== ureG (Urease accessory protein UreG) in Nitrososphaera viennensis [A0A060HK87] ==

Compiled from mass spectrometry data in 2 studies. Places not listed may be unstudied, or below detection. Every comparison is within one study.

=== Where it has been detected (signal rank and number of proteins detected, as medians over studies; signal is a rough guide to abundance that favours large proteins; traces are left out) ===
cultured cells — rank 590 of 1100 (2 studies, 530 to 650)

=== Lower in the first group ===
Nitrososphaera viennensis strain EN76 cultures; 0.1 mM vs 2 mM inorganic carbon, with catalase: 2.5-fold (n=9)
Nitrososphaera viennensis strain EN76 cultures; 0 mM vs 0.25 mM inorganic carbon, with pyruvate: 3.2-fold (n=5)
Nitrososphaera viennensis strain EN76 cultures; 0.1 mM vs 0.25 mM inorganic carbon, with pyruvate: 1.5-fold (n=5)